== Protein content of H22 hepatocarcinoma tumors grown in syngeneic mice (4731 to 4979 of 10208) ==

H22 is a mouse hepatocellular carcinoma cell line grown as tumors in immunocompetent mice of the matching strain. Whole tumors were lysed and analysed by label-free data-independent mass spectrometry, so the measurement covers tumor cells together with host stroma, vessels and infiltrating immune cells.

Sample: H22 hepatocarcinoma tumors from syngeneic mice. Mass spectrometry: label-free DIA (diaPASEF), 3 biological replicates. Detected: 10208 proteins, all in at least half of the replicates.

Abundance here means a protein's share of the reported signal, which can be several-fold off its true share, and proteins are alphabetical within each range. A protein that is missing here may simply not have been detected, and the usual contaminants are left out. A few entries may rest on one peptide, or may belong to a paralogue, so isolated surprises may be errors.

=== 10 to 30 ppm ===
Abcd4 (Lysosomal cobalamin transporter ABCD4); Abhd11 (sn-1-specific diacylglycerol lipase ABHD11); Acod1 (Cis-aconitate decarboxylase); Acsl6 (Long-chain-fatty-acid--CoA ligase 6); Adat2 (tRNA-specific adenosine deaminase 2); Aga (N(4)-(beta-N-acetylglucosaminyl)-L-asparaginase); Agrn (Agrin); Akr1c13 (Aldo-keto reductase family 1 member C13); Alg10b (Dol-P-Glc:Glc(2)Man(9)GlcNAc(2)-PP-Dol alpha-1,2-glucosyltransferase); Amfr (E3 ubiquitin-protein ligase AMFR); Ankrd13a (Ankyrin repeat domain-containing protein 13A); Ankrd52 (Serine/threonine-protein phosphatase 6 regulatory ankyrin repeat subunit C); Aplf (Aprataxin and PNK-like factor); Arid1b (AT-rich interactive domain-containing protein 1B); As3mt (Arsenite methyltransferase); Asap1 (Arf-GAP with SH3 domain, ANK repeat and PH domain-containing protein 1); Atg101 (Autophagy-related protein 101); Atg2b (Autophagy-related protein 2 homolog B); Atn1 (Atrophin-1); Bcap29 (B-cell receptor-associated protein 29); Bud13 (BUD13 homolog).
C1galt1c1 (C1GALT1-specific chaperone 1); Cant1 (Soluble calcium-activated nucleotidase 1); Carnmt1 (Carnosine N-methyltransferase); Ccdc90b (Coiled-coil domain-containing protein 90B, mitochondrial); Ccdc91 (Coiled-coil domain-containing protein 91); Ccnt1 (Cyclin-T1); Cd81 (CD81 antigen); Cfap58 (Cilia- and flagella-associated protein 58); Cfd (Complement factor D); Chmp2b (Charged multivesicular body protein 2b); Chst14 (Carbohydrate sulfotransferase 14); Chtop (Chromatin target of PRMT1 protein); Cks1b (Cyclin-dependent kinases regulatory subunit 1); Clec12a (C-type lectin domain family 12 member A); Cmss1 (Protein CMSS1); Cog8 (Conserved oligomeric Golgi complex subunit 8); Colec12 (Collectin-12); Commd9 (COMM domain-containing protein 9); Csf1r (Macrophage colony-stimulating factor 1 receptor); Cspg4 (Chondroitin sulfate proteoglycan 4); Ctdspl2 (CTD small phosphatase-like protein 2).
Daam1 (Disheveled-associated activator of morphogenesis 1); Dapk3 (Death-associated protein kinase 3); Decr2 (Peroxisomal 2,4-dienoyl-CoA reductase [(3E)-enoyl-CoA-producing]); Derl3 (Derlin-3); Dido1 (Death-inducer obliterator 1); Dnajc21 (DnaJ homolog subfamily C member 21); Dnajc24 (DnaJ homolog subfamily C member 24); Dok3 (Docking protein 3); Ect2 (Protein ECT2); Ell (RNA polymerase II elongation factor ELL); Enpp5 (Ectonucleotide pyrophosphatase/phosphodiesterase family member 5); Enpp7 (Ectonucleotide pyrophosphatase/phosphodiesterase family member 7); Erbin (Erbin); Ergic2 (Endoplasmic reticulum-Golgi intermediate compartment protein 2); Esco2 (N-acetyltransferase ESCO2); Etv6 (Transcription factor ETV6); Exoc5 (Exocyst complex component 5); Ext2 (Exostosin-2); F12 (Coagulation factor XII); Fam111a (Serine protease FAM111A); Fam114a1 (Protein Noxp20).
Fam76b (Protein FAM76B); Fam83h (Protein FAM83H); Fbxo2 (F-box only protein 2); Fbxw11 (F-box/WD repeat-containing protein 11); Fcgr4 (Low affinity immunoglobulin gamma Fc region receptor III-A); Fcn1 (Ficolin-1); Fndc3b (Fibronectin type III domain-containing protein 3B); Focad (Focadhesin); Gatb (Glutamyl-tRNA(Gln) amidotransferase subunit B, mitochondrial); Gbe1 (1,4-alpha-glucan-branching enzyme); Gcfc2 (Intron Large complex component GCFC2); Gdap2 (Ganglioside-induced differentiation-associated protein 2); Gfod1 (Glucose-fructose oxidoreductase domain-containing protein 1); Ggt5 (Glutathione hydrolase 5 proenzyme); Gid8 (Glucose-induced degradation protein 8 homolog); Gng2 (Guanine nucleotide-binding protein G(I)/G(S)/G(O) subunit gamma-2); Gosr1 (Golgi SNAP receptor complex member 1); Grk6 (G protein-coupled receptor kinase 6); Gtf2ird2 (General transcription factor II-I repeat domain-containing protein 2); Gtf3c5 (General transcription factor 3C polypeptide 5); Guf1 (Translation factor Guf1, mitochondrial).
Gzmc (Granzyme C); H2ax (Histone H2AX); Haus1 (HAUS augmin-like complex subunit 1); Haus4 (HAUS augmin-like complex subunit 4); Hirip3 (HIRA-interacting protein 3); Hmces (Abasic site processing protein HMCES); Hs2st1 (Heparan sulfate 2-O-sulfotransferase 1); Hspbap1 (HSPB1-associated protein 1); Hvcn1 (Voltage-gated hydrogen channel 1); Iba57 (Iron-sulfur cluster assembly factor IBA57, mitochondrial); Ido1 (Indoleamine 2,3-dioxygenase 1); Incenp (Inner centromere protein); Inpp5d (Phosphatidylinositol 3,4,5-trisphosphate 5-phosphatase 1); Iqsec1 (IQ motif and SEC7 domain-containing protein 1); Irgq (Immunity-related GTPase family Q protein); Itfg1 (T-cell immunomodulatory protein); Kat7 (Histone acetyltransferase KAT7); Kat8 (Histone acetyltransferase KAT8); Lama3 (Laminin subunit alpha-3); Lars2 (Probable leucine--tRNA ligase, mitochondrial); Lpgat1 (Acyl-CoA:lysophosphatidylglycerol acyltransferase 1).
Lrrc15 (Leucine-rich repeat-containing protein 15); Lsg1 (Large subunit GTPase 1 homolog); Lyrm2 (LYR motif-containing protein 2); Maged1 (Melanoma-associated antigen D1); Man2a2 (Alpha-mannosidase 2x); Man2b2 (Epididymis-specific alpha-mannosidase); Map3k4 (Mitogen-activated protein kinase kinase kinase 4); Mccc1 (Methylcrotonoyl-CoA carboxylase subunit alpha, mitochondrial); Mcee (Methylmalonyl-CoA epimerase, mitochondrial); Mcm3ap (Germinal-center associated nuclear protein); Med16 (Mediator of RNA polymerase II transcription subunit 16); Med18 (Mediator of RNA polymerase II transcription subunit 18); Med23 (Mediator of RNA polymerase II transcription subunit 23); Melk (Maternal embryonic leucine zipper kinase); Men1 (Menin); Met (Hepatocyte growth factor receptor); Mia2 (Melanoma inhibitory activity protein 2); Mindy1 (Ubiquitin carboxyl-terminal hydrolase MINDY-1); Mipep (Mitochondrial intermediate peptidase); Mpeg1 (Macrophage-expressed gene 1 protein); Mphosph6 (M-phase phosphoprotein 6).
Mrgbp (MRG/MORF4L-binding protein); Mrps18c (Small ribosomal subunit protein bS18m); Msi2 (RNA-binding protein Musashi homolog 2); Mtarc1 (Mitochondrial amidoxime-reducing component 1); Mtfp1 (Mitochondrial fission process protein 1); Mtif3 (Translation initiation factor IF-3, mitochondrial); Mylk (Myosin light chain kinase, smooth muscle); Nars2 (Asparaginyl-tRNA synthetase); Nav1 (Neuron navigator 1); Nipsnap1 (Protein NipSnap homolog 1); Nit1 (Deaminated glutathione amidase); Nlrx1 (NLR family member X1); Oasl1 (2'-5'-oligoadenylate synthase-like protein 1); Opa3 (Optic atrophy 3 protein homolog); Ovca2 (Esterase OVCA2); Pak4 (Serine/threonine-protein kinase PAK 4); Parg (Poly(ADP-ribose) glycohydrolase); Parvg (Gamma-parvin); Patl1 (Protein PAT1 homolog 1); Patz1 (POZ (BTB) and AT hook-containing zinc finger 1); Pbxip1 (Pre-B-cell leukemia transcription factor-interacting protein 1).
Pdcd4 (Programmed cell death protein 4); Pdcl (Phosducin-like protein); Pecam1 (Platelet endothelial cell adhesion molecule); Pex1 (Peroxisomal ATPase PEX1); Pex11b (Peroxisomal membrane protein 11B); Phf6 (PHD finger protein 6); Pik3c2a (Phosphatidylinositol 4-phosphate 3-kinase C2 domain-containing subunit alpha); Plekhf2 (Pleckstrin homology domain-containing family F member 2); Plod2 (Procollagen-lysine,2-oxoglutarate 5-dioxygenase 2); Plpp1 (Phospholipid phosphatase 1); Plpp2 (Phospholipid phosphatase 2); Plpp3 (Phospholipid phosphatase 3); Poglut3 (Protein O-glucosyltransferase 3); Polb (DNA polymerase beta); Polg (DNA polymerase subunit gamma-1); Polr3e (DNA-directed RNA polymerase III subunit RPC5); Ppfibp2 (Liprin-beta-2); Ppp2r2d (Serine/threonine-protein phosphatase 2A 55 kDa regulatory subunit B delta isoform); Prorsd1 (Prolyl-tRNA synthetase associated domain-containing protein 1); Psme3ip1 (PSME3-interacting protein); Ptpmt1 (Phosphatidylglycerophosphatase and protein-tyrosine phosphatase 1).
Q8C3W1 (Uncharacterized protein C1orf198 homolog); Qrsl1 (Glutamyl-tRNA(Gln) amidotransferase subunit A, mitochondrial); Raf1 (RAF proto-oncogene serine/threonine-protein kinase); Rai1 (Retinoic acid-induced protein 1); Rangrf (Ran guanine nucleotide release factor); Rbm33 (RNA-binding protein 33); Rfc1 (Replication factor C subunit 1); Rfx1 (MHC class II regulatory factor RFX1); Rgs12 (Regulator of G-protein signaling 12); Riok3 (Serine/threonine-protein kinase RIO3); Ripor1 (Rho family-interacting cell polarization regulator 1); Rnf2 (E3 ubiquitin-protein ligase RING2); Rpap1 (RNA polymerase II-associated protein 1); Rps6kb1 (Ribosomal protein S6 kinase beta-1); Samd9l (Sterile alpha motif domain-containing protein 9-like); Sap130 (Histone deacetylase complex subunit SAP130); Scaf1 (Splicing factor, arginine/serine-rich 19); Scly (Selenocysteine lyase); Selenon (Selenoprotein N); Septin6 (Septin-6); Serhl (Serine hydrolase-like protein).
Serpinb8 (Serpin B8); Slc2a8 (Solute carrier family 2, facilitated glucose transporter member 8); Slc30a5 (Proton-coupled zinc antiporter SLC30A5); Slc7a2 (Cationic amino acid transporter 2); Smarcad1 (SWI/SNF-related matrix-associated actin-dependent regulator of chromatin subfamily A containing DEAD/H box 1); Smndc1 (Survival of motor neuron-related-splicing factor 30); Sos1 (Son of sevenless homolog 1); Sp110 (Sp110 nuclear body protein); Spats2 (Spermatogenesis-associated serine-rich protein 2); Spc24 (Kinetochore protein Spc24); Spry4 (Protein sprouty homolog 4); Srbd1 (S1 RNA-binding domain-containing protein 1); St3gal1 (CMP-N-acetylneuraminate-beta-galactosamide-alpha-2,3-sialyltransferase 1); Stn1 (CST complex subunit STN1); Ston1 (Stonin-1); Sts (Steryl-sulfatase); Syk (Tyrosine-protein kinase SYK); Tbc1d10b (TBC1 domain family member 10B); Tbc1d23 (TBC1 domain family member 23); Tex2 (Testis-expressed protein 2); Thada (tRNA (32-2'-O)-methyltransferase regulator THADA).
Thoc3 (THO complex subunit 3); Thsd7a (Thrombospondin type-1 domain-containing protein 7A); Timm10b (Mitochondrial import inner membrane translocase subunit Tim10 B); Tkfc (Triokinase/FMN cyclase); Tln2 (Talin-2); Tlr13 (Toll-like receptor 13); Tlr2 (Toll-like receptor 2); Tmem115 (Transmembrane protein 115); Tmem131 (Transmembrane protein 131); Tmem19 (Transmembrane protein 19); Tmem209 (Transmembrane protein 209); Tmem38b (Trimeric intracellular cation channel type B); Tmf1 (TATA element modulatory factor); Traf2 (TNF receptor-associated factor 2); Trappc9 (Trafficking protein particle complex subunit 9); Trmt5 (tRNA (guanine(37)-N(1))-methyltransferase); Tsen15 (tRNA-splicing endonuclease subunit Sen15); Tsen2 (tRNA-splicing endonuclease subunit Sen2); Ttpal (Alpha-tocopherol transfer protein-like); Txnrd3 (Thioredoxin reductase 3); Ube2f (NEDD8-conjugating enzyme UBE2F).
Ube2q1 (Ubiquitin-conjugating enzyme E2 Q1); Ubl7 (Ubiquitin-like protein 7); Uckl1 (Uridine-cytidine kinase-like 1); Urgcp (Up-regulator of cell proliferation); Urm1 (Ubiquitin-related modifier 1); Usp16 (Ubiquitin carboxyl-terminal hydrolase 16); Utp14b (U3 small nucleolar RNA-associated protein 14 homolog B); Vamp4 (Vesicle-associated membrane protein 4); Vps13a (Intermembrane lipid transfer protein VPS13A); Vps37a (Vacuolar protein sorting-associated protein 37A); Vwa8 (von Willebrand factor A domain-containing protein 8); Wdr45 (WD repeat domain phosphoinositide-interacting protein 4); Wdr7 (WD repeat-containing protein 7); Wdr89 (WD repeat-containing protein 89); Ythdc1 (YTH domain-containing protein 1); Zbed6 (Zinc finger BED domain-containing protein 6); Zcchc10 (Zinc finger CCHC domain-containing protein 10); Znf830 (Zinc finger protein 830).